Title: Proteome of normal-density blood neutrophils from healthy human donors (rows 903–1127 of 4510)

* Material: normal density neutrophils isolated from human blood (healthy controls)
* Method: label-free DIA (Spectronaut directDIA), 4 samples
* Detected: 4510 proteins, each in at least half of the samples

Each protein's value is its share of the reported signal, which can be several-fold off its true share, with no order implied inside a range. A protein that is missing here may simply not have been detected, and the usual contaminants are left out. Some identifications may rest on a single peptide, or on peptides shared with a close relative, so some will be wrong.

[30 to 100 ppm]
{"gene": "ACAA1", "protein": "3-ketoacyl-CoA thiolase, peroxisomal"}
{"gene": "ACADM", "protein": "Medium-chain specific acyl-CoA dehydrogenase, mitochondrial"}
{"gene": "ACTR1A", "protein": "Alpha-centractin"}
{"gene": "ADAM10", "protein": "Disintegrin and metalloproteinase domain-containing protein 10"}
{"gene": "ADISSP", "protein": "Adipose-secreted signaling protein"}
{"gene": "AGPS", "protein": "Alkyldihydroxyacetonephosphate synthase, peroxisomal"}
{"gene": "AIF1", "protein": "Allograft inflammatory factor 1"}
{"gene": "AKR7A2", "protein": "Aflatoxin B1 aldehyde reductase member 2"}
{"gene": "ALDH16A1", "protein": "Aldehyde dehydrogenase family 16 member A1"}
{"gene": "ALDH4A1", "protein": "Delta-1-pyrroline-5-carboxylate dehydrogenase, mitochondrial"}
{"gene": "ALDH9A1", "protein": "4-trimethylaminobutyraldehyde dehydrogenase"}
{"gene": "AMPD2", "protein": "AMP deaminase 2"}
{"gene": "AP2A2", "protein": "AP-2 complex subunit alpha-2"}
{"gene": "AP2B1", "protein": "AP-2 complex subunit beta"}
{"gene": "AP3B1", "protein": "AP-3 complex subunit beta-1"}
{"gene": "ASAP1", "protein": "Arf-GAP with SH3 domain, ANK repeat and PH domain-containing protein 1"}
{"gene": "ATP5MG", "protein": "ATP synthase F(0) complex subunit g, mitochondrial"}
{"gene": "ATP5PD", "protein": "ATP synthase peripheral stalk subunit d, mitochondrial"}
{"gene": "ATP6V0D1", "protein": "V-type proton ATPase subunit d 1"}
{"gene": "ATP6V1C1", "protein": "V-type proton ATPase subunit C 1"}
{"gene": "ATP6V1H", "protein": "V-type proton ATPase subunit H"}
{"gene": "BLVRB", "protein": "Flavin reductase (NADPH)"}
{"gene": "BSG", "protein": "Basigin"}
{"gene": "CAD", "protein": "Multifunctional protein CAD"}
{"gene": "CCAR1", "protein": "Cell division cycle and apoptosis regulator protein 1"}
{"gene": "CCDC93", "protein": "Coiled-coil domain-containing protein 93"}
{"gene": "CD47", "protein": "Leukocyte surface antigen CD47"}
{"gene": "CDV3", "protein": "Protein CDV3 homolog"}
{"gene": "CHP1", "protein": "Calcineurin B homologous protein 1"}
{"gene": "CLINT1", "protein": "Clathrin interactor 1"}
{"gene": "CLIP1", "protein": "CAP-Gly domain-containing linker protein 1"}
{"gene": "CNDP2", "protein": "Cytosolic non-specific dipeptidase"}
{"gene": "COPG1", "protein": "Coatomer subunit gamma-1"}
{"gene": "COPG2", "protein": "Coatomer subunit gamma-2"}
{"gene": "COPS4", "protein": "COP9 signalosome complex subunit 4"}
{"gene": "DDX46", "protein": "Probable ATP-dependent RNA helicase DDX46"}
{"gene": "DECR1", "protein": "2,4-dienoyl-CoA reductase [(3E)-enoyl-CoA-producing], mitochondrial"}
{"gene": "DGKA", "protein": "Diacylglycerol kinase alpha"}
{"gene": "DOCK5", "protein": "Dedicator of cytokinesis protein 5"}
{"gene": "DPP7", "protein": "Dipeptidyl peptidase 2"}
{"gene": "DYNC1LI1", "protein": "Cytoplasmic dynein 1 light intermediate chain 1"}
{"gene": "EEF1B2", "protein": "Elongation factor 1-beta"}
{"gene": "EHBP1L1", "protein": "EH domain-binding protein 1-like protein 1"}
{"gene": "EIF2AK2", "protein": "Interferon-induced, double-stranded RNA-activated protein kinase"}
{"gene": "EIF2S3", "protein": "Eukaryotic translation initiation factor 2 subunit 3"}
{"gene": "EIF3B", "protein": "Eukaryotic translation initiation factor 3 subunit B"}
{"gene": "EIF3C", "protein": "Eukaryotic translation initiation factor 3 subunit C"}
{"gene": "EPHX1", "protein": "Epoxide hydrolase 1"}
{"gene": "ERLIN2", "protein": "Erlin-2"}
{"gene": "ETFB", "protein": "Electron transfer flavoprotein subunit beta"}
{"gene": "FAM107B", "protein": "Protein FAM107B"}
{"gene": "FBL", "protein": "rRNA 2'-O-methyltransferase fibrillarin"}
{"gene": "FERMT1", "protein": "Fermitin family homolog 1"}
{"gene": "FKBP15", "protein": "FK506-binding protein 15"}
{"gene": "FNBP1", "protein": "Formin-binding protein 1"}
{"gene": "FPR2", "protein": "N-formyl peptide receptor 2"}
{"gene": "FUS", "protein": "RNA-binding protein FUS"}
{"gene": "GARS1", "protein": "Glycine--tRNA ligase"}
{"gene": "GART", "protein": "Trifunctional purine biosynthetic protein adenosine-3"}
{"gene": "GBP2", "protein": "Guanylate-binding protein 2"}
{"gene": "GIT2", "protein": "ARF GTPase-activating protein GIT2"}
{"gene": "GLB1", "protein": "Beta-galactosidase"}
{"gene": "GLOD4", "protein": "Glyoxalase domain-containing protein 4"}
{"gene": "GLUD1", "protein": "Glutamate dehydrogenase 1, mitochondrial"}
{"gene": "GLYR1", "protein": "Cytokine-like nuclear factor N-PAC"}
{"gene": "GNA13", "protein": "Guanine nucleotide-binding protein subunit alpha-13"}
{"gene": "GNPDA1", "protein": "Glucosamine-6-phosphate deaminase 1"}
{"gene": "GOT2", "protein": "Aspartate aminotransferase, mitochondrial"}
{"gene": "GRHPR", "protein": "Glyoxylate reductase/hydroxypyruvate reductase"}
{"gene": "GSS", "protein": "Glutathione synthetase"}
{"gene": "GSTK1", "protein": "Glutathione S-transferase kappa 1"}
{"gene": "H3-3A", "protein": "Histone H3.3"}
{"gene": "H3-4", "protein": "Histone H3.1t"}
{"gene": "HEXB", "protein": "Beta-hexosaminidase subunit beta"}
{"gene": "HIP1", "protein": "Huntingtin-interacting protein 1"}
{"gene": "HYOU1", "protein": "Hypoxia up-regulated protein 1"}
{"gene": "IMPA1", "protein": "Inositol monophosphatase 1"}
{"gene": "ISOC1", "protein": "Isochorismatase domain-containing protein 1"}
{"gene": "IST1", "protein": "IST1 homolog"}
{"gene": "ITGAL", "protein": "Integrin alpha-L"}
{"gene": "LRCH4", "protein": "Leucine-rich repeat and calponin homology domain-containing protein 4"}
{"gene": "LTB4R", "protein": "Leukotriene B4 receptor 1"}
{"gene": "MAN2B1", "protein": "Lysosomal alpha-mannosidase"}
{"gene": "MAP1S", "protein": "Microtubule-associated protein 1S"}
{"gene": "MCU", "protein": "Calcium uniporter protein, mitochondrial"}
{"gene": "MGST1", "protein": "Microsomal glutathione S-transferase 1"}
{"gene": "MOB3A", "protein": "MOB kinase activator 3A"}
{"gene": "MSRA", "protein": "Mitochondrial peptide methionine sulfoxide reductase"}
{"gene": "MT-CO2", "protein": "Cytochrome c oxidase subunit 2"}
{"gene": "MX1", "protein": "Interferon-induced GTP-binding protein Mx1"}
{"gene": "MYH10", "protein": "Myosin-10"}
{"gene": "NANS", "protein": "N-acetylneuraminate-9-phosphate synthase"}
{"gene": "NDUFS3", "protein": "NADH dehydrogenase [ubiquinone] iron-sulfur protein 3, mitochondrial"}
{"gene": "NIPSNAP3A", "protein": "Protein NipSnap homolog 3A"}
{"gene": "NMI", "protein": "N-myc-interactor"}
{"gene": "NSFL1C", "protein": "NSFL1 cofactor p47"}
{"gene": "NUDT21", "protein": "Cleavage and polyadenylation specificity factor subunit 5"}
{"gene": "OLA1", "protein": "Obg-like ATPase 1"}
{"gene": "OSBPL8", "protein": "Oxysterol-binding protein-related protein 8"}
{"gene": "OTULINL", "protein": "Inactive ubiquitin thioesterase OTULINL"}
{"gene": "OXSR1", "protein": "Serine/threonine-protein kinase OSR1"}
{"gene": "PAFAH1B2", "protein": "Platelet-activating factor acetylhydrolase IB subunit alpha2"}
{"gene": "PDLIM7", "protein": "PDZ and LIM domain protein 7"}
{"gene": "PFKFB2", "protein": "6-phosphofructo-2-kinase/fructose-2,6-bisphosphatase 2"}
{"gene": "PIK3R1", "protein": "Phosphatidylinositol 3-kinase regulatory subunit alpha"}
{"gene": "PLSCR1", "protein": "Phospholipid scramblase 1"}
{"gene": "PLXNC1", "protein": "Plexin-C1"}
{"gene": "POR", "protein": "NADPH--cytochrome P450 reductase"}
{"gene": "PPA1", "protein": "Inorganic pyrophosphatase"}
{"gene": "PPIC", "protein": "Peptidyl-prolyl cis-trans isomerase C"}
{"gene": "PPM1F", "protein": "Protein phosphatase 1F"}
{"gene": "PPP1R18", "protein": "Phostensin"}
{"gene": "PPP1R7", "protein": "Protein phosphatase 1 regulatory subunit 7"}
{"gene": "PPP2R5A", "protein": "Serine/threonine-protein phosphatase 2A 56 kDa regulatory subunit alpha isoform"}
{"gene": "PREP", "protein": "Prolyl endopeptidase"}
{"gene": "PRKAR2A", "protein": "cAMP-dependent protein kinase type II-alpha regulatory subunit"}
{"gene": "PRMT5", "protein": "Protein arginine N-methyltransferase 5"}
{"gene": "PRPF19", "protein": "Pre-mRNA-processing factor 19"}
{"gene": "PRSS57", "protein": "Serine protease 57"}
{"gene": "PSMA5", "protein": "Proteasome subunit alpha type-5"}
{"gene": "PSMB3", "protein": "Proteasome subunit beta type-3"}
{"gene": "PSMB4", "protein": "Proteasome subunit beta type-4"}
{"gene": "PSMB9", "protein": "Proteasome subunit beta type-9"}
{"gene": "PSMD13", "protein": "26S proteasome non-ATPase regulatory subunit 13"}
{"gene": "PSMD6", "protein": "26S proteasome non-ATPase regulatory subunit 6"}
{"gene": "PSTPIP2", "protein": "Proline-serine-threonine phosphatase-interacting protein 2"}
{"gene": "PTPN11", "protein": "Tyrosine-protein phosphatase non-receptor type 11"}
{"gene": "RABL3", "protein": "Rab-like protein 3"}
{"gene": "RAD21", "protein": "Double-strand-break repair protein rad21 homolog"}
{"gene": "RAP1A", "protein": "Ras-related protein Rap-1A"}
{"gene": "RAP2C", "protein": "Ras-related protein Rap-2c"}
{"gene": "RARS1", "protein": "Arginine--tRNA ligase, cytoplasmic"}
{"gene": "RBBP4", "protein": "Histone-binding protein RBBP4"}
{"gene": "REEP5", "protein": "Receptor expression-enhancing protein 5"}
{"gene": "RGS14", "protein": "Regulator of G-protein signaling 14"}
{"gene": "RGS19", "protein": "Regulator of G-protein signaling 19"}
{"gene": "RIPOR2", "protein": "Rho family-interacting cell polarization regulator 2"}
{"gene": "RNF213", "protein": "E3 ubiquitin-protein ligase RNF213"}
{"gene": "RPIA", "protein": "Ribose-5-phosphate isomerase"}
{"gene": "RPL12", "protein": "Large ribosomal subunit protein uL11"}
{"gene": "RPL14", "protein": "Large ribosomal subunit protein eL14"}
{"gene": "RPL27", "protein": "Large ribosomal subunit protein eL27"}
{"gene": "RPL3", "protein": "Large ribosomal subunit protein uL3"}
{"gene": "RPLP0", "protein": "Large ribosomal subunit protein uL10"}
{"gene": "RPS11", "protein": "Small ribosomal subunit protein uS17"}
{"gene": "RPS15A", "protein": "Small ribosomal subunit protein uS8"}
{"gene": "RPS25", "protein": "Small ribosomal subunit protein eS25"}
{"gene": "RPS6KA3", "protein": "Ribosomal protein S6 kinase alpha-3"}
{"gene": "RTCB", "protein": "RNA-splicing ligase RtcB homolog"}
{"gene": "RUVBL1", "protein": "RuvB-like 1"}
{"gene": "SARS1", "protein": "Serine--tRNA ligase, cytoplasmic"}
{"gene": "SCCPDH", "protein": "Saccharopine dehydrogenase-like oxidoreductase"}
{"gene": "SEC11A", "protein": "Signal peptidase complex catalytic subunit SEC11A"}
{"gene": "SEC31A", "protein": "Protein transport protein Sec31A"}
{"gene": "SERPINA3", "protein": "Alpha-1-antichymotrypsin"}
{"gene": "SF3B2", "protein": "Splicing factor 3B subunit 2"}
{"gene": "SH3BP1", "protein": "SH3 domain-binding protein 1"}
{"gene": "SLC15A4", "protein": "Solute carrier family 15 member 4"}
{"gene": "SMAP2", "protein": "Stromal membrane-associated protein 2"}
{"gene": "SMARCC2", "protein": "SWI/SNF complex subunit SMARCC2"}
{"gene": "SNAP23", "protein": "Synaptosomal-associated protein 23"}
{"gene": "SNRNP70", "protein": "U1 small nuclear ribonucleoprotein 70 kDa"}
{"gene": "SNRPA1", "protein": "U2 small nuclear ribonucleoprotein A'"}
{"gene": "SNX5", "protein": "Sorting nexin-5"}
{"gene": "SPCS2", "protein": "Signal peptidase complex subunit 2"}
{"gene": "SRP14", "protein": "Signal recognition particle 14 kDa protein"}
{"gene": "SRP9", "protein": "Signal recognition particle 9 kDa protein"}
{"gene": "SRRT", "protein": "Serrate RNA effector molecule homolog"}
{"gene": "SRSF11", "protein": "Serine/arginine-rich splicing factor 11"}
{"gene": "STAG2", "protein": "Cohesin subunit SA-2"}
{"gene": "STAT1", "protein": "Signal transducer and activator of transcription 1-alpha/beta"}
{"gene": "STEAP4", "protein": "Metalloreductase STEAP4"}
{"gene": "STIM1", "protein": "Stromal interaction molecule 1"}
{"gene": "STRN", "protein": "Striatin"}
{"gene": "SURF4", "protein": "Surfeit locus protein 4"}
{"gene": "TAP1", "protein": "Antigen peptide transporter 1"}
{"gene": "TAPBP", "protein": "Tapasin"}
{"gene": "TARS1", "protein": "Threonine--tRNA ligase 1, cytoplasmic"}
{"gene": "TBC1D10C", "protein": "Carabin"}
{"gene": "TBXAS1", "protein": "Thromboxane-A synthase"}
{"gene": "TMEM43", "protein": "Transmembrane protein 43"}
{"gene": "TMX4", "protein": "Thioredoxin-related transmembrane protein 4"}
{"gene": "TNPO1", "protein": "Transportin-1"}
{"gene": "TOLLIP", "protein": "Toll-interacting protein"}
{"gene": "TOP2B", "protein": "DNA topoisomerase 2-beta"}
{"gene": "TPD52L2", "protein": "Tumor protein D54"}
{"gene": "TPT1", "protein": "Translationally-controlled tumor protein"}
{"gene": "TRA2B", "protein": "Transformer-2 protein homolog beta"}
{"gene": "TRAPPC5", "protein": "Trafficking protein particle complex subunit 5"}
{"gene": "TUBB4A", "protein": "Tubulin beta-4A chain"}
{"gene": "TUBB8B", "protein": "Tubulin beta 8B"}
{"gene": "TXNRD1", "protein": "Thioredoxin reductase 1, cytoplasmic"}
{"gene": "UBA6", "protein": "Ubiquitin-like modifier-activating enzyme 6"}
{"gene": "UBE2V1", "protein": "Ubiquitin-conjugating enzyme E2 variant 1"}
{"gene": "UQCRC2", "protein": "Cytochrome b-c1 complex subunit 2, mitochondrial"}
{"gene": "USO1", "protein": "General vesicular transport factor p115"}
{"gene": "USP14", "protein": "Ubiquitin carboxyl-terminal hydrolase 14"}
{"gene": "USP15", "protein": "Ubiquitin carboxyl-terminal hydrolase 15"}
{"gene": "USP9X", "protein": "Ubiquitin carboxyl-terminal hydrolase 9X"}
{"gene": "VAMP3", "protein": "Vesicle-associated membrane protein 3"}
{"gene": "VARS1", "protein": "Valine--tRNA ligase"}
{"gene": "VPS52", "protein": "Vacuolar protein sorting-associated protein 52 homolog"}
{"gene": "WASF2", "protein": "Actin-binding protein WASF2"}
{"gene": "XPNPEP1", "protein": "Xaa-Pro aminopeptidase 1"}
{"gene": "YARS1", "protein": "Tyrosine--tRNA ligase, cytoplasmic"}
{"gene": "YBX1", "protein": "Y-box-binding protein 1"}

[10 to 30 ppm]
{"gene": "ATP11B", "protein name": "Phospholipid-transporting ATPase IF"}
{"gene": "BAX", "protein name": "Apoptosis regulator BAX"}
{"gene": "CRKL", "protein name": "Crk-like protein"}
{"gene": "CUL3", "protein name": "Cullin-3"}
{"gene": "FFAR2", "protein name": "Free fatty acid receptor 2"}
{"gene": "GAK", "protein name": "Cyclin-G-associated kinase"}
{"gene": "GALNS", "protein name": "N-acetylgalactosamine-6-sulfatase"}
{"gene": "HNRNPH2", "protein name": "Heterogeneous nuclear ribonucleoprotein H2"}
{"gene": "MAP2K2", "protein name": "Dual specificity mitogen-activated protein kinase kinase 2"}
{"gene": "NARS1", "protein name": "Asparagine--tRNA ligase, cytoplasmic"}
{"gene": "PICALM", "protein name": "Phosphatidylinositol-binding clathrin assembly protein"}
{"gene": "PTPN12", "protein name": "Tyrosine-protein phosphatase non-receptor type 12"}
{"gene": "RPS10", "protein name": "Small ribosomal subunit protein eS10"}
{"gene": "SCAMP2", "protein name": "Secretory carrier-associated membrane protein 2"}
{"gene": "SDHA", "protein name": "Succinate dehydrogenase [ubiquinone] flavoprotein subunit, mitochondrial"}
{"gene": "SNX1", "protein name": "Sorting nexin-1"}
{"gene": "SSB", "protein name": "Lupus La protein"}
{"gene": "THRAP3", "protein name": "Thyroid hormone receptor-associated protein 3"}
{"gene": "VRK1", "protein name": "Serine/threonine-protein kinase VRK1"}